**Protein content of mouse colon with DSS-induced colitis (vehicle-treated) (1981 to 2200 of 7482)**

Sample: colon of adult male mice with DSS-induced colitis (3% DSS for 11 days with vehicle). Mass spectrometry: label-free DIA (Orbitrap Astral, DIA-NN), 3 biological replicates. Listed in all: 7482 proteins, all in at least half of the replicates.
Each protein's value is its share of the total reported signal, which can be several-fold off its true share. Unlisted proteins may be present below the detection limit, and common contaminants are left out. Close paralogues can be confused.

Macf1 (Microtubule-actin crosslinking factor 1): 60 ppm; Pik3cd (phosphatidylinositol-4,5-bisphosphate 3-kinase): 60 ppm; Gsta3 (Glutathione S-transferase A3): 60 ppm; Tmt1a (Methyltransferase like 7A1): 60 ppm; Trmt112 (Multifunctional methyltransferase subunit TRM112-like protein): 60 ppm; Ca4 (Carbonic anhydrase 4): 60 ppm; Hmgn5 (High mobility group nucleosome-binding domain-containing protein 5): 60 ppm; Ube2v1 (Ubiquitin-conjugating enzyme E2 variant 1): 60 ppm; Arfgap3 (ADP-ribosylation factor GTPase-activating protein 3): 60 ppm; Dnm1 (Dynamin-1): 60 ppm; Nop58 (Nucleolar protein 58): 60 ppm; Ppil4 (Peptidyl-prolyl cis-trans isomerase-like 4): 60 ppm; Vps29 (Vacuolar protein sorting-associated protein 29): 60 ppm; Ncald (Neurocalcin-delta): 60 ppm.
Plxnb2 (Plexin-B2): 60 ppm; Ctbp1 (C-terminal-binding protein 1): 60 ppm; Alox5ap (Arachidonate 5-lipoxygenase-activating protein): 60 ppm; Ifi35 (Interferon-induced 35 kDa protein homolog): 60 ppm; Smpdl3a (Cyclic GMP-AMP phosphodiesterase SMPDL3A): 60 ppm; Hmga1 (High mobility group protein HMG-I/HMG-Y): 60 ppm; Srp14 (Signal recognition particle 14 kDa protein): 60 ppm; Limk2 (LIM domain kinase 2): 60 ppm; Btf3l4 (Transcription factor BTF3 homolog 4): 59 ppm; Cela1 (Chymotrypsin-like elastase family member 1): 59 ppm; Itsn2 (Intersectin 2): 59 ppm; Gltp (Glycolipid transfer protein): 59 ppm; Apool (MICOS complex subunit Mic27): 59 ppm; Smap1 (Stromal membrane-associated protein 1): 59 ppm.
Alg5 (Dolichyl-phosphate beta-glucosyltransferase): 59 ppm; Rars2 (Probable arginine--tRNA ligase, mitochondrial): 59 ppm; Strbp (Spermatid perinuclear RNA-binding protein): 59 ppm; Lmo7 (LIM domain only 7): 59 ppm; Gmppa (Mannose-1-phosphate guanylyltransferase regulatory subunit alpha): 59 ppm; Sugt1 (Protein SGT1 homolog): 59 ppm; Tbcc (Tubulin-specific chaperone C): 59 ppm; Ccdc93 (Coiled-coil domain-containing protein 93): 59 ppm; Lsm7 (U6 snRNA-associated Sm-like protein LSm7): 59 ppm; Pef1 (Peflin): 59 ppm; Gstk1 (Glutathione S-transferase kappa 1): 59 ppm; Ggt5 (Glutathione hydrolase 5 proenzyme): 59 ppm; Thrap3 (Thyroid hormone receptor-associated protein 3): 59 ppm; Ndrg2 (Protein NDRG2): 59 ppm.
Mob1a/Mob1b (MOB kinase activator 1A): 59 ppm; Irf6 (Interferon regulatory factor 6): 59 ppm; Sp100 (Nuclear antigen Sp100): 59 ppm; Ano6 (Anoctamin-6): 58 ppm; Uchl5 (Ubiquitin carboxyl-terminal hydrolase isozyme L5): 58 ppm; Sap18 (Histone deacetylase complex subunit SAP18): 58 ppm; Gna13 (Guanine nucleotide-binding protein subunit alpha-13): 58 ppm; Cdc40 (Pre-mRNA-processing factor 17): 58 ppm; Prkar1a (cAMP-dependent protein kinase type I-alpha regulatory subunit): 58 ppm; Arhgef2 (Rho guanine nucleotide exchange factor 2): 58 ppm; Supt6h (Transcription elongation factor SPT6): 58 ppm; Snrpa1 (U2 small nuclear ribonucleoprotein A'): 58 ppm; Cdk1 (Cyclin-dependent kinase 1): 58 ppm; Prps2 (Ribose-phosphate pyrophosphokinase 2): 58 ppm.
Brk1 (Protein BRICK1): 58 ppm; Uri1 (Unconventional prefoldin RPB5 interactor): 58 ppm; Cpsf6 (Cleavage and polyadenylation specificity factor subunit 6): 58 ppm; Lrrfip1 (Leucine-rich repeat flightless-interacting protein 1): 58 ppm; Rpa1 (Replication protein A 70 kDa DNA-binding subunit): 58 ppm; Itga2 (Integrin alpha-2): 58 ppm; Pcmt1 (Protein-L-isoaspartate(D-aspartate) O-methyltransferase): 58 ppm; Ugt2b34 (UDP-glucuronosyltransferase): 58 ppm; Hspb7 (Heat shock protein beta-7): 58 ppm; Rab8b (Ras-related protein Rab-8B): 58 ppm; Nipsnap1 (Protein NipSnap homolog 1): 58 ppm; Gnao1 (Guanine nucleotide-binding protein G(o) subunit alpha): 58 ppm; Vps39 (Vam6/Vps39-like protein): 58 ppm; Acy1 (N-acyl-aliphatic-L-amino acid amidohydrolase): 58 ppm.
Lars1 (Leucine--tRNA ligase, cytoplasmic): 58 ppm; Safb (Scaffold attachment factor B1): 58 ppm; Dock7 (Dedicator of cytokinesis protein 7): 58 ppm; Nrm (Nurim): 57 ppm; Bphl (Serine hydrolase BPHL): 57 ppm; Sh3glb1 (Endophilin-B1): 57 ppm; Pard3b (Partitioning defective 3 homolog B): 57 ppm; Rbm25 (RNA-binding protein 25): 57 ppm; Fkbp9 (Peptidyl-prolyl cis-trans isomerase FKBP9): 57 ppm; Larp4 (La-related protein 4): 57 ppm; Ivd (Isovaleryl-CoA dehydrogenase, mitochondrial): 57 ppm; Fam234a (Protein FAM234A): 57 ppm; Gcn1 (Stalled ribosome sensor GCN1): 57 ppm; Tmem30a (Cell cycle control protein 50A): 57 ppm.
Sec23ip (Sec23 interacting protein): 57 ppm; Pitpnb (Phosphatidylinositol transfer protein beta isoform): 57 ppm; Basp1 (Brain acid soluble protein 1): 57 ppm; Gbp5 (Guanylate-binding protein 5): 57 ppm; Ifitm2 (Interferon-induced transmembrane protein 2): 57 ppm; Mccc1 (Methylcrotonoyl-CoA carboxylase subunit alpha, mitochondrial): 57 ppm; Nploc4 (NPL4 homolog, ubiquitin recognition factor): 57 ppm; Napg (Gamma-soluble NSF attachment protein): 57 ppm; Glipr2 (Golgi-associated plant pathogenesis-related protein 1): 57 ppm; Rab5b (Ras-related protein Rab-5B): 57 ppm; Cryab (Alpha-crystallin B chain): 57 ppm; Gstt1 (Glutathione S-transferase theta-1): 57 ppm; Ggh (Gamma-glutamyl hydrolase): 57 ppm; Tomm20 (Mitochondrial import receptor subunit TOM20 homolog): 57 ppm.
Uap1l1 (UDP-N-acetylhexosamine pyrophosphorylase-like protein 1): 57 ppm; Diaph1 (Protein diaphanous homolog 1): 56 ppm; Fyb1 (FYN-binding protein 1): 56 ppm; Stim1 (Stromal interaction molecule 1): 56 ppm; Atp6v1h (V-type proton ATPase subunit H): 56 ppm; Mcpt1 (Mast cell protease 1): 56 ppm; Erbin (Erbin): 56 ppm; Pcbd1 (Pterin-4-alpha-carbinolamine dehydratase): 56 ppm; Fetub (Fetuin-B): 56 ppm; Ncbp3 (Nuclear cap-binding protein subunit 3): 56 ppm; Snap29 (Synaptosomal-associated protein 29): 56 ppm; Eif4g2 (Eukaryotic translation initiation factor 4 gamma 2): 56 ppm; Cept1 (Choline/ethanolaminephosphotransferase 1): 56 ppm; Rabac1 (Prenylated Rab acceptor protein 1): 56 ppm.
Gls (Glutaminase kidney isoform, mitochondrial): 56 ppm; Icam1 (Intercellular adhesion molecule 1): 56 ppm; Bub3 (Mitotic checkpoint protein BUB3): 56 ppm; Plaa (Phospholipase A-2-activating protein): 56 ppm; Mapre2 (Microtubule-associated protein RP/EB family member 2): 56 ppm; Rufy1 (RUN and FYVE domain-containing protein 1): 56 ppm; Timm21 (Mitochondrial import inner membrane translocase subunit Tim21): 56 ppm; Ppp3ca (Protein phosphatase 3 catalytic subunit alpha): 56 ppm; Akr1c14 (3-alpha-hydroxysteroid dehydrogenase type 1): 56 ppm; Cbx5 (Chromobox protein homolog 5): 56 ppm; Farsa (Phenylalanine--tRNA ligase alpha subunit): 56 ppm; Oxsr1 (Serine/threonine-protein kinase OSR1): 56 ppm; Dhx30 (ATP-dependent RNA helicase DHX30): 55 ppm; Bag2 (BAG family molecular chaperone regulator 2): 55 ppm.
Col5a1 (Collagen alpha-1(V) chain): 55 ppm; Phax (Phosphorylated adapter RNA export protein): 55 ppm; Dazap1 (DAZ-associated protein 1): 55 ppm; Map2k2 (Dual specificity mitogen-activated protein kinase kinase 2): 55 ppm; Junb (Transcription factor JunB): 55 ppm; Pml (Protein PML): 55 ppm; Pdk2 ([Pyruvate dehydrogenase (acetyl-transferring)] kinase isozyme 2, mitochondrial): 55 ppm; Pnpt1 (Polyribonucleotide nucleotidyltransferase 1, mitochondrial): 55 ppm; Gmps (GMP synthase [glutamine-hydrolyzing]): 55 ppm; Bcar3 (Breast cancer anti-estrogen resistance protein 3 homolog): 55 ppm; Csad (Cysteine sulfinic acid decarboxylase): 55 ppm; Rdh11 (Retinol dehydrogenase 11): 55 ppm; Sval1 (Prolactin-induced protein): 55 ppm; Csk (Tyrosine-protein kinase CSK): 55 ppm.
Mtor (Serine/threonine-protein kinase mTOR): 55 ppm; Dsc2 (Desmocollin-2): 55 ppm; Fuom (Fucose mutarotase): 55 ppm; Rhot2 (Mitochondrial Rho GTPase 2): 55 ppm; Rbm39 (RNA-binding protein 39): 55 ppm; Uba5 (Ubiquitin-like modifier-activating enzyme 5): 55 ppm; Ftl1 (Ferritin): 55 ppm; Rmdn3 (Regulator of microtubule dynamics protein 3): 55 ppm; Serpinf2 (Alpha-2-antiplasmin): 55 ppm; Nras (GTPase NRas): 55 ppm; Mtap (S-methyl-5'-thioadenosine phosphorylase): 55 ppm; Lrrc47 (Leucine-rich repeat-containing protein 47): 55 ppm; Psmb5 (Proteasome subunit beta type-5): 55 ppm; Fkbp8 (Peptidyl-prolyl cis-trans isomerase FKBP8): 55 ppm.
Smu1 (WD40 repeat-containing protein SMU1): 55 ppm; Pon2 (Serum paraoxonase/arylesterase 2): 55 ppm; Ep400 (E1A-binding protein p400): 55 ppm; Numbl (Numb-like protein): 54 ppm; Timm10 (Mitochondrial import inner membrane translocase subunit Tim10): 54 ppm; Eif2ak2 (Interferon-induced, double-stranded RNA-activated protein kinase): 54 ppm; Prtn3 (Myeloblastin): 54 ppm; Abcb1a (ATP-dependent translocase ABCB1): 54 ppm; Chdh (Choline dehydrogenase, mitochondrial): 54 ppm; Akr7a2 (Aflatoxin B1 aldehyde reductase member 2): 54 ppm; Dnajc5 (DnaJ homolog subfamily C member 5): 54 ppm; Eml2 (Echinoderm microtubule-associated protein-like 2): 54 ppm; Ap1s1 (AP-1 complex subunit sigma-1A): 54 ppm; Adrm1 (Proteasomal ubiquitin receptor ADRM1): 54 ppm.
Prkaa1 (5'-AMP-activated protein kinase catalytic subunit alpha-1): 54 ppm; Clns1a (Methylosome subunit pICln): 54 ppm; Pcca (Propionyl-CoA carboxylase alpha chain, mitochondrial): 54 ppm; Actl6a (Actin-like protein 6A): 54 ppm; Abhd6 (Monoacylglycerol lipase ABHD6): 54 ppm; Apoo (MICOS complex subunit Mic26): 54 ppm; Tradd (Tumor necrosis factor receptor type 1-associated DEATH domain protein): 54 ppm; Stx8 (Syntaxin-8): 54 ppm; Rap2c (Ras-related protein Rap-2c): 54 ppm; Casp2 (Caspase-2): 54 ppm; Lsm6 (U6 snRNA-associated Sm-like protein LSm6): 54 ppm; Pin4 (Peptidyl-prolyl cis-trans isomerase NIMA-interacting 4): 54 ppm; Mydgf (Myeloid-derived growth factor): 54 ppm; Nlrc4 (NLR family CARD domain-containing protein 4): 53 ppm.
Aatf (Protein AATF): 53 ppm; Srrm1 (Serine/arginine repetitive matrix protein 1): 53 ppm; Ppp2ca (Serine/threonine-protein phosphatase 2A catalytic subunit alpha isoform): 53 ppm, found in 2 of 3; Gpx7 (Glutathione peroxidase 7): 53 ppm; Ifi205a (Interferon-activable protein 205-A): 53 ppm; Adprh (ADP-ribosylhydrolase ARH1): 53 ppm; Ppif (Peptidyl-prolyl cis-trans isomerase F, mitochondrial): 53 ppm; Alox15 (Polyunsaturated fatty acid lipoxygenase ALOX15): 53 ppm; Endod1 (Endonuclease domain-containing 1 protein): 53 ppm; Bcam (Basal cell adhesion molecule): 53 ppm; Tmx3 (Protein disulfide-isomerase TMX3): 53 ppm; Stxbp2 (Syntaxin-binding protein 2): 53 ppm; Tcirg1 (V-type proton ATPase subunit a): 53 ppm; Papss1 (Bifunctional 3'-phosphoadenosine 5'-phosphosulfate synthase 1): 53 ppm.
Oas1a (2'-5'-oligoadenylate synthase 1A): 53 ppm; Nedd4 (E3 ubiquitin-protein ligase NEDD4): 52 ppm; Cryl1 (Lambda-crystallin homolog): 52 ppm; Fam162a (Protein FAM162A): 52 ppm; Fdxr (NADPH:adrenodoxin oxidoreductase, mitochondrial): 52 ppm; Luc7l2 (Putative RNA-binding protein Luc7-like 2): 52 ppm; Fbn1 (Fibrillin-1): 52 ppm; Atm (Serine-protein kinase ATM): 52 ppm; Ncam1 (Neural cell adhesion molecule 1): 52 ppm; Hsd11b1 (11-beta-hydroxysteroid dehydrogenase 1): 52 ppm; Atp6v1f (V-type proton ATPase subunit F): 52 ppm; Mgll (Monoglyceride lipase): 52 ppm; Ndufa11 (NADH dehydrogenase [ubiquinone] 1 alpha subcomplex subunit 11): 52 ppm; Polr2a (DNA-directed RNA polymerase II subunit RPB1): 52 ppm.
Cops4 (COP9 signalosome complex subunit 4): 52 ppm; Commd3 (COMM domain-containing protein 3): 52 ppm; Gga1 (ADP-ribosylation factor-binding protein GGA1): 52 ppm; Pip4k2a (Phosphatidylinositol 5-phosphate 4-kinase type-2 alpha): 52 ppm; Cdk9 (Cyclin-dependent kinase 9): 52 ppm; Sf3b6 (Splicing factor 3B subunit 6): 52 ppm; Itga7 (Integrin alpha 7): 52 ppm; Stub1 (E3 ubiquitin-protein ligase CHIP): 52 ppm; Igf2r (Cation-independent mannose-6-phosphate receptor): 52 ppm; Vps26b (Vacuolar protein sorting-associated protein 26B): 52 ppm.